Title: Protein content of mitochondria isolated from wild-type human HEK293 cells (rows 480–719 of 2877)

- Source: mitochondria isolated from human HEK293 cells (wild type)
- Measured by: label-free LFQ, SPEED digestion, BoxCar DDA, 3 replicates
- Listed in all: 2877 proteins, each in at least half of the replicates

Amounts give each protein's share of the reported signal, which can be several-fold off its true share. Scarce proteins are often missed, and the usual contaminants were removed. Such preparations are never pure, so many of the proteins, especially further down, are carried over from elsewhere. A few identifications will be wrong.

gene	accession	description	amount (%)	usual location
GART	P22102	Trifunctional purine biosynthetic protein adenosine-3	0.039	
RAB1A	P62820	Ras-related protein Rab-1A	0.039	Golgi and endoplasmic reticulum
RPL5	P46777	Large ribosomal subunit protein uL18	0.038	cytoplasm and nucleus
MRPL13	Q9BYD1	Large ribosomal subunit protein uL13m	0.038	mitochondrion
SUCLG1	P53597	Succinate--CoA ligase [ADP/GDP-forming] subunit alpha, mitochondrial	0.038	mitochondrion
ATP5ME	P56385	ATP synthase F(0) complex subunit e, mitochondrial	0.038	mitochondrion
TMED2	Q15363	Transmembrane emp24 domain-containing protein 2	0.038	cytoplasmic vesicle membrane and cytoplasmic vesicle
MTCH2	Q9Y6C9	Mitochondrial carrier homolog 2	0.038	mitochondrion
RPL15	P61313	Large ribosomal subunit protein eL15	0.038	cytoplasm
RPS16	P62249	Small ribosomal subunit protein uS9	0.038	cytoplasm and nucleus
EDC4	Q6P2E9	Enhancer of mRNA-decapping protein 4	0.038	cytoplasm and p-body
ATP6V1B2	P21281	V-type proton ATPase subunit B, brain isoform	0.038	apical cell membrane and melanosome
RPS25	P62851	Small ribosomal subunit protein eS25	0.038	cytoplasm
PDCD5	O14737	Programmed cell death protein 5	0.038	
MRPS17	Q9Y2R5	Small ribosomal subunit protein uS17m	0.038	mitochondrion
CYCS	P99999	Cytochrome c	0.038	mitochondrion
ABHD10	Q9NUJ1	Palmitoyl-protein thioesterase ABHD10, mitochondrial	0.038	mitochondrion
FKBP3	Q00688	Peptidyl-prolyl cis-trans isomerase FKBP3	0.037	nucleus
GNB2	P62879	Guanine nucleotide-binding protein G(I)/G(S)/G(T) subunit beta-2	0.037	cytoplasm and perinuclear region
DDX1	Q92499	ATP-dependent RNA helicase DDX1	0.037	nucleus and cytoplasm
KPNA2	P52292	Importin subunit alpha-1	0.037	cytoplasm and nucleus
SLC25A24	Q6NUK1	Mitochondrial adenyl nucleotide antiporter SLC25A24	0.037	mitochondrion
MCCC2	Q9HCC0	Methylcrotonoyl-CoA carboxylase beta chain, mitochondrial	0.037	mitochondrion
MRPL48	Q96GC5	Large ribosomal subunit protein mL48	0.037	mitochondrion
RAB2A	P61019	Ras-related protein Rab-2A	0.037	endoplasmic reticulum and melanosome
TMED7	Q9Y3B3	Transmembrane emp24 domain-containing protein 7	0.036	endoplasmic reticulum and Golgi
DCTN2	Q13561	Dynactin subunit 2	0.036	cytoplasm and cytoskeleton
TRMT10C	Q7L0Y3	tRNA methyltransferase 10 homolog C	0.036	mitochondrion
RDX	P35241	Radixin	0.036	cell membrane and cytoplasm
COX5B	P10606	Cytochrome c oxidase subunit 5B, mitochondrial	0.036	mitochondrion
RRBP1	Q9P2E9	Ribosome-binding protein 1	0.036	endoplasmic reticulum
TXNDC12	O95881	Thioredoxin domain-containing protein 12	0.036	endoplasmic reticulum
TXN2	Q99757	Thioredoxin, mitochondrial	0.036	mitochondrion
NDUFS5	O43920	NADH dehydrogenase [ubiquinone] iron-sulfur protein 5	0.036	mitochondrion
RPS19	P39019	Small ribosomal subunit protein eS19	0.036	cytoplasm and nucleus
WDR1	O75083	WD repeat-containing protein 1	0.036	cytoplasm and cytoskeleton
TIMM8A	O60220	Mitochondrial import inner membrane translocase subunit Tim8 A	0.036	mitochondrion
NDUFV2	P19404	NADH dehydrogenase [ubiquinone] flavoprotein 2, mitochondrial	0.036	mitochondrion
CAPZA1	P52907	F-actin-capping protein subunit alpha-1	0.036	cytoplasm and cytoskeleton
FASTKD5	Q7L8L6	FAST kinase domain-containing protein 5, mitochondrial	0.036	mitochondrion
COLGALT1	Q8NBJ5	Procollagen galactosyltransferase 1	0.036	endoplasmic reticulum
OCIAD1	Q9NX40	OCIA domain-containing protein 1	0.036	endosome
DSP	P15924	Desmoplakin	0.036	cell junction and desmosome
CAT	P04040	Catalase	0.035	peroxisome
HIBADH	P31937	3-hydroxyisobutyrate dehydrogenase, mitochondrial	0.035	mitochondrion
ARF1/ARF3	P84077	ADP-ribosylation factor 1	0.035	Golgi and synapse
RPS18	P62269	Small ribosomal subunit protein uS13	0.035	cytoplasm
BCAP31	P51572	B-cell receptor-associated protein 31	0.035	endoplasmic reticulum
G3BP1	Q13283	Ras GTPase-activating protein-binding protein 1	0.035	cytoplasm and cytosol
RPL23A	P62750	Large ribosomal subunit protein uL23	0.035	cytoplasm and nucleus
PLOD1	Q02809	Procollagen-lysine,2-oxoglutarate 5-dioxygenase 1	0.035	rough endoplasmic reticulum membrane
CPT2	P23786	Carnitine O-palmitoyltransferase 2, mitochondrial	0.035	mitochondrion
ITPR3	Q14573	Inositol 1,4,5-trisphosphate-gated calcium channel ITPR3	0.035	endoplasmic reticulum and cytoplasmic vesicle
RPS15A	I3L246	40S ribosomal protein S15a	0.035	
EIF4G1	Q04637	Eukaryotic translation initiation factor 4 gamma 1	0.035	cytoplasm and nucleus
ELAC2	Q9BQ52	Zinc phosphodiesterase ELAC protein 2	0.035	mitochondrion and nucleus
GAA	P10253	Lysosomal alpha-glucosidase	0.035	lysosome
ACADM	P11310	Medium-chain specific acyl-CoA dehydrogenase, mitochondrial	0.035	mitochondrion
NDUFS4	O43181	NADH dehydrogenase [ubiquinone] iron-sulfur protein 4, mitochondrial	0.034	mitochondrion
ATP5MG	O75964	ATP synthase F(0) complex subunit g, mitochondrial	0.034	mitochondrion
CORO1C	Q9ULV4	Coronin-1C	0.034	cell membrane and cell projection
PTGES3	Q15185	Prostaglandin E synthase 3	0.034	cytoplasm
NCL	P19338	Nucleolin	0.034	nucleus and nucleolus
NPEPPS	P55786	Puromycin-sensitive aminopeptidase	0.034	cytoplasm and cytosol
RPS23	P62266	Small ribosomal subunit protein uS12	0.034	cytoplasm and cytosol
ACOT9	Q9Y305	Acyl-coenzyme A thioesterase 9, mitochondrial	0.034	mitochondrion
DBT	P11182	Lipoamide acyltransferase component of branched-chain alpha-keto acid dehydrogenase complex, mitochondrial	0.034	mitochondrion
CSE1L	P55060	Exportin-2	0.034	cytoplasm and nucleus
CYFIP1	Q7L576	Cytoplasmic FMR1-interacting protein 1	0.034	cytoplasm and perinuclear region
SDF4	Q9BRK5	45 kDa calcium-binding protein	0.034	Golgi and cytoplasm
PCBP1	Q15365	Poly(rC)-binding protein 1	0.034	nucleus and cytoplasm
RPL35	P42766	Large ribosomal subunit protein uL29	0.034	cytoplasm
CLPB	Q9H078	Mitochondrial disaggregase	0.034	mitochondrion
MRPS30	Q9NP92	Large ribosomal subunit protein mL65	0.034	mitochondrion
ACOT2	P49753	Acyl-coenzyme A thioesterase 2, mitochondrial	0.034	mitochondrion
RTN4	F8W914	Reticulon	0.034	
LMNB1	P20700	Lamin-B1	0.034	nucleus
ALDH3A2	P51648	Aldehyde dehydrogenase family 3 member A2	0.033	microsome membrane and endoplasmic reticulum
ECI1	P42126	Enoyl-CoA delta isomerase 1, mitochondrial	0.033	mitochondrion
SLC12A2	P55011	Solute carrier family 12 member 2	0.033	basolateral cell membrane
CYB5B	O43169	Cytochrome b5 type B	0.033	mitochondrion
ACADSB	P45954	Short/branched chain specific acyl-CoA dehydrogenase, mitochondrial	0.033	mitochondrion
PKP2	Q99959	Plakophilin-2	0.033	nucleus and cell junction
MRPL28	Q13084	Large ribosomal subunit protein bL28m	0.033	mitochondrion
RPS11	P62280	Small ribosomal subunit protein uS17	0.033	cytoplasm and nucleus
YME1L1	Q96TA2	ATP-dependent zinc metalloprotease YME1L1	0.033	mitochondrion
DLST	P36957	Dihydrolipoyllysine-residue succinyltransferase component of 2-oxoglutarate dehydrogenase complex, mitochondrial	0.032	mitochondrion and nucleus
FKBP10	Q96AY3	Peptidyl-prolyl cis-trans isomerase FKBP10	0.032	endoplasmic reticulum
RPL13	P26373	Large ribosomal subunit protein eL13	0.032	cytoplasm
PTBP1	P26599	Polypyrimidine tract-binding protein 1	0.032	nucleus
TECR	Q9NZ01	Very-long-chain enoyl-CoA reductase	0.032	endoplasmic reticulum
RPS28	P62857	Small ribosomal subunit protein eS28	0.032	cytoplasm and cytosol
MRPL39	Q9NYK5	Large ribosomal subunit protein mL39	0.032	mitochondrion
SLC25A4	P12235	ADP/ATP translocase 1	0.032	mitochondrion and membrane
PCYOX1	Q9UHG3	Prenylcysteine oxidase 1	0.032	lysosome
GLA	P06280	Alpha-galactosidase A	0.032	lysosome
KIF23	Q02241	Kinesin-like protein KIF23	0.032	nucleus and cytoplasm
SSR4	P51571	Translocon-associated protein subunit delta	0.032	endoplasmic reticulum
RPS17	P08708	Small ribosomal subunit protein eS17	0.032	cytoplasm and nucleus
ADD1	P35611	Alpha-adducin	0.031	cytoplasm and cytoskeleton
TIMM17A	Q99595	Mitochondrial import inner membrane translocase subunit Tim17-A	0.031	mitochondrion
HSDL2	Q6YN16	Hydroxysteroid dehydrogenase-like protein 2	0.031	peroxisome and mitochondrion
RPS14	P62263	Small ribosomal subunit protein uS11	0.031	cytoplasm and nucleus
APMAP	Q9HDC9	Adipocyte plasma membrane-associated protein	0.031	membrane
GOLIM4	O00461	Golgi integral membrane protein 4	0.031	Golgi and endosome membrane
MRPS5	P82675	Small ribosomal subunit protein uS5m	0.031	mitochondrion
PLXNB2	O15031	Plexin-B2	0.03	cell membrane
RPL21	P46778	Large ribosomal subunit protein eL21	0.03	cytoplasm and cytosol
GLO1	Q04760	Lactoylglutathione lyase	0.03	
SUCLA2	Q9P2R7	Succinate--CoA ligase [ADP-forming] subunit beta, mitochondrial	0.03	mitochondrion
TIMM8B	Q9Y5J9	Mitochondrial import inner membrane translocase subunit Tim8 B	0.03	mitochondrion
CD2AP	Q9Y5K6	CD2-associated protein	0.03	cytoplasm and cytoskeleton
HNRNPM	P52272	Heterogeneous nuclear ribonucleoprotein M	0.03	nucleus and nucleolus
SCARB2	Q14108	Lysosome membrane protein 2	0.03	lysosome
MRPL17	Q9NRX2	Large ribosomal subunit protein bL17m	0.03	mitochondrion
RPL38	P63173	Large ribosomal subunit protein eL38	0.03	cytoplasm
LAMTOR5	O43504	Ragulator complex protein LAMTOR5	0.03	lysosome and cytoplasm
GARS1	P41250	Glycine--tRNA ligase	0.029	cytoplasm and cell projection
FKBP8	Q14318	Peptidyl-prolyl cis-trans isomerase FKBP8	0.029	mitochondrion
PCMT1	P22061	Protein-L-isoaspartate(D-aspartate) O-methyltransferase	0.029	cytoplasm and cytosol
BCAT2	O15382	Branched-chain-amino-acid aminotransferase, mitochondrial	0.029	mitochondrion
B2M	P61769	Beta-2-microglobulin	0.029	secreted and cell surface
GRHPR	Q9UBQ7	Glyoxylate reductase/hydroxypyruvate reductase	0.029	
RAB21	Q9UL25	Ras-related protein Rab-21	0.029	endoplasmic reticulum and Golgi
RTCB	Q9Y3I0	RNA-splicing ligase RtcB homolog	0.029	nucleus and cytoplasm
ERP44	Q9BS26	Endoplasmic reticulum resident protein 44	0.029	endoplasmic reticulum
ATIC	P31939	Bifunctional purine biosynthesis protein ATIC	0.029	cytoplasm and cytosol
SEPTIN9	Q9UHD8	Septin-9	0.029	cytoplasm and cytoskeleton
RAI14	Q9P0K7	Ankycorbin	0.029	cytoplasm and cytoskeleton
YES1	P07947	Tyrosine-protein kinase Yes	0.029	cell membrane and cytoplasm
P4HA1	P13674	Prolyl 4-hydroxylase subunit alpha-1	0.029	endoplasmic reticulum
STIP1	P31948	Stress-induced-phosphoprotein 1	0.028	cytoplasm and nucleus
ENAH	Q8N8S7	Protein enabled homolog	0.028	cytoplasm and cytoskeleton
GNA11	P29992	Guanine nucleotide-binding protein subunit alpha-11	0.028	cell membrane and cytoplasm
CDH2	P19022	Cadherin-2	0.028	cell membrane and sarcolemma
ALDH2	P05091	Aldehyde dehydrogenase, mitochondrial	0.028	mitochondrion
GTPBP10	A4D1E9	GTP-binding protein 10	0.028	nucleus and nucleolus
NSF	P46459	Vesicle-fusing ATPase	0.028	cytoplasm
RAC1/RAC2/RAC3	P63000	Ras-related C3 botulinum toxin substrate 1	0.028	cell membrane and melanosome
SCFD1	Q8WVM8	Sec1 family domain-containing protein 1	0.028	cytoplasm and endoplasmic reticulum
HLA-A	P04439	HLA class I histocompatibility antigen, A alpha chain	0.028	cell membrane and endoplasmic reticulum
DDRGK1	Q96HY6	DDRGK domain-containing protein 1	0.028	endoplasmic reticulum
YARS1	P54577	Tyrosine--tRNA ligase, cytoplasmic	0.028	cytoplasm and nucleus
GNB4	Q9HAV0	Guanine nucleotide-binding protein subunit beta-4	0.028	
TMPO	P42166	Lamina-associated polypeptide 2, isoform alpha	0.028	nucleus and chromosome
PAICS	P22234	Bifunctional phosphoribosylaminoimidazole carboxylase/phosphoribosylaminoimidazole succinocarboxamide synthetase	0.028	
TM9SF3	Q9HD45	Transmembrane 9 superfamily member 3	0.028	membrane
RPL27	P61353	Large ribosomal subunit protein eL27	0.027	cytoplasm and cytosol
CACYBP	Q9HB71	Calcyclin-binding protein	0.027	nucleus and cytoplasm
RMDN3	Q96TC7	Regulator of microtubule dynamics protein 3	0.027	mitochondrion and cytoplasm
ILVBL	A1L0T0	2-hydroxyacyl-CoA lyase 2	0.027	endoplasmic reticulum
HINT1	P49773	Adenosine 5'-monophosphoramidase HINT1	0.027	cytoplasm and nucleus
NCKAP1	Q9Y2A7	Nck-associated protein 1	0.027	cell membrane and cell projection
CLPTM1L	Q96KA5	Lipid scramblase CLPTM1L	0.027	endoplasmic reticulum
OCIAD2	Q56VL3	OCIA domain-containing protein 2	0.027	endosome and mitochondrion
NACA	Q13765	Nascent polypeptide-associated complex subunit alpha	0.027	cytoplasm and nucleus
CADM1	Q9BY67	Cell adhesion molecule 1	0.027	cell membrane and synapse
SLC16A1	P53985	Monocarboxylate transporter 1	0.027	cell membrane and basolateral cell membrane
MARCKS	P29966	Myristoylated alanine-rich C-kinase substrate	0.027	cell membrane and cytoplasm
ENPP4	Q9Y6X5	Bis(5'-adenosyl)-triphosphatase ENPP4	0.027	cell membrane
ALDH5A1	P51649	Succinate-semialdehyde dehydrogenase, mitochondrial	0.027	mitochondrion
MAN2B1	O00754	Lysosomal alpha-mannosidase	0.027	lysosome
NADK2	Q4G0N4	NAD kinase 2, mitochondrial	0.027	mitochondrion
NCSTN	Q92542	Nicastrin	0.027	membrane and cytoplasmic vesicle membrane
PCBP2	Q15366	Poly(rC)-binding protein 2	0.027	nucleus and cytoplasm
PEBP1	P30086	Phosphatidylethanolamine-binding protein 1	0.026	cytoplasm
OXCT1	P55809	Succinyl-CoA:3-ketoacid coenzyme A transferase 1, mitochondrial	0.026	mitochondrion
RHOA	P61586	Transforming protein RhoA	0.026	cell membrane and cytoplasm
RPL27A	P46776	Large ribosomal subunit protein uL15	0.026	cytoplasm
ACOT13	Q9NPJ3	Acyl-coenzyme A thioesterase 13	0.026	cytoplasm and cytosol
CAND1	Q86VP6	Cullin-associated NEDD8-dissociated protein 1	0.026	cytoplasm and nucleus
ACTR3	P61158	Actin-related protein 3	0.026	cytoplasm and cytoskeleton
RAB35	Q15286	Ras-related protein Rab-35	0.026	cell membrane and membrane
CRYZ	Q08257	Quinone oxidoreductase	0.026	cytoplasm
DLG1	Q12959	Disks large homolog 1	0.026	cell membrane and basolateral cell membrane
HNRNPL	P14866	Heterogeneous nuclear ribonucleoprotein L	0.026	nucleus and nucleoplasm
H2AZ2/H2AZ1	Q71UI9	Histone H2A.V	0.026	nucleus and chromosome
CAP1	Q01518	Adenylyl cyclase-associated protein 1	0.026	cell membrane
FTL	P02792	Ferritin light chain	0.026	cytoplasmic vesicle and autophagosome
STX7	O15400	Syntaxin-7	0.026	early endosome membrane
PTGES2	Q9H7Z7	Prostaglandin E synthase 2	0.026	Golgi and cytoplasm
LYRM7	Q5U5X0	Complex III assembly factor LYRM7	0.026	mitochondrion
GSR	P00390	Glutathione reductase, mitochondrial	0.026	mitochondrion and cytoplasm
ALDH6A1	Q02252	Methylmalonate-semialdehyde/malonate-semialdehyde dehydrogenase [acylating], mitochondrial	0.026	mitochondrion
YBX1	P67809	Y-box-binding protein 1	0.026	cytoplasm and nucleus
AK3	Q9UIJ7	GTP:AMP phosphotransferase AK3, mitochondrial	0.025	mitochondrion
ANXA1	P04083	Annexin A1	0.025	nucleus and cytoplasm
LAMTOR1	Q6IAA8	Ragulator complex protein LAMTOR1	0.025	lysosome and late endosome membrane
CNN3	Q15417	Calponin-3	0.025	
LCP1	P13796	Plastin-2	0.025	cytoplasm and cytoskeleton
MRPS12	O15235	Small ribosomal subunit protein uS12m	0.025	mitochondrion
RPS6	P62753	Small ribosomal subunit protein eS6	0.025	cytoplasm and nucleus
UBTF	P17480	Nucleolar transcription factor 1	0.025	nucleus and nucleolus
MTDH	Q86UE4	Protein LYRIC	0.025	endoplasmic reticulum and nucleus
TMED9	Q9BVK6	Transmembrane emp24 domain-containing protein 9	0.025	endoplasmic reticulum and Golgi
SLC25A12	O75746	Electrogenic aspartate/glutamate antiporter SLC25A12, mitochondrial	0.025	mitochondrion
HARS2	P49590	Histidine--tRNA ligase, mitochondrial	0.025	mitochondrion
MRPS25	P82663	Small ribosomal subunit protein mS25	0.025	mitochondrion
LRPAP1	P30533	Alpha-2-macroglobulin receptor-associated protein	0.025	rough endoplasmic reticulum lumen and endoplasmic reticulum
MIX23	Q4VC31	Protein MIX23	0.025	
RPL30	P62888	Large ribosomal subunit protein eL30	0.025	cytoplasm
NDUFS6	O75380	NADH dehydrogenase [ubiquinone] iron-sulfur protein 6, mitochondrial	0.025	mitochondrion
ST13/ST13P5	P50502	Hsc70-interacting protein	0.025	cytoplasm
MRPL21	Q7Z2W9	Large ribosomal subunit protein bL21m	0.025	mitochondrion
IARS1	P41252	Isoleucine--tRNA ligase, cytoplasmic	0.025	cytoplasm and cytosol
PC	P11498	Pyruvate carboxylase, mitochondrial	0.025	mitochondrion
DNAJC11	Q9NVH1	DnaJ homolog subfamily C member 11	0.025	mitochondrion
CNPY3	Q9BT09	Protein canopy homolog 3	0.025	endoplasmic reticulum
VCL	P18206	Vinculin	0.025	cell membrane and cell junction
MRPL16	Q9NX20	Large ribosomal subunit protein uL16m	0.025	mitochondrion
MTPAP	Q9NVV4	Poly(A) RNA polymerase, mitochondrial	0.024	cytoplasm and mitochondrion
IMPDH2	P12268	Inosine-5'-monophosphate dehydrogenase 2	0.024	cytoplasm and nucleus
GSTP1	P09211	Glutathione S-transferase P	0.024	cytoplasm and mitochondrion
NDUFAF2	Q8N183	NADH dehydrogenase [ubiquinone] 1 alpha subcomplex assembly factor 2	0.024	mitochondrion
RPL11	P62913	Large ribosomal subunit protein uL5	0.024	nucleus and nucleolus
RAN	P62826	GTP-binding nuclear protein Ran	0.024	nucleus and cytoplasm
MRPL53	Q96EL3	Large ribosomal subunit protein mL53	0.024	mitochondrion
EXOC4	Q96A65	Exocyst complex component 4	0.024	midbody and midbody ring
PGAM1	P18669	Phosphoglycerate mutase 1	0.024	
RPL18	Q07020	Large ribosomal subunit protein eL18	0.024	cytoplasm and cytosol
HNRNPA3	P51991	Heterogeneous nuclear ribonucleoprotein A3	0.024	nucleus
MRPS18B	Q9Y676	Small ribosomal subunit protein mS40	0.024	mitochondrion
HNRNPD	Q14103	Heterogeneous nuclear ribonucleoprotein D0	0.024	nucleus and cytoplasm
COX6C	P09669	Cytochrome c oxidase subunit 6C	0.024	mitochondrion
RPS24	P62847	Small ribosomal subunit protein eS24	0.024	cytoplasm and nucleus
ACOX1	Q15067	Peroxisomal acyl-coenzyme A oxidase 1	0.024	peroxisome
FAM162A	Q96A26	Protein FAM162A	0.024	mitochondrion
SSR1	P43307	Translocon-associated protein subunit alpha	0.024	endoplasmic reticulum
RTRAF	Q9Y224	RNA transcription, translation and transport factor protein	0.024	nucleus and cytoplasm
S100A10	P60903	Protein S100-A10	0.024	
UQCRB	P14927	Cytochrome b-c1 complex subunit 7	0.024	mitochondrion
IVD	P26440	Isovaleryl-CoA dehydrogenase, mitochondrial	0.024	mitochondrion
HMGB2	P26583	High mobility group protein B2	0.024	nucleus and chromosome
ATP13A1	Q9HD20	Endoplasmic reticulum transmembrane helix translocase	0.024	endoplasmic reticulum
DNAJA1	P31689	DnaJ homolog subfamily A member 1	0.024	membrane and cytoplasm
RHOT2	Q8IXI1	Mitochondrial Rho GTPase 2	0.024	mitochondrion
LPCAT1	Q8NF37	Lysophosphatidylcholine acyltransferase 1	0.024	endoplasmic reticulum and Golgi
PARK7	Q99497	Parkinson disease protein 7	0.023	cell membrane and cytoplasm
GLG1	Q92896	Golgi apparatus protein 1	0.023	Golgi and cytoplasm
CLPP	Q16740	ATP-dependent Clp protease proteolytic subunit, mitochondrial	0.023	mitochondrion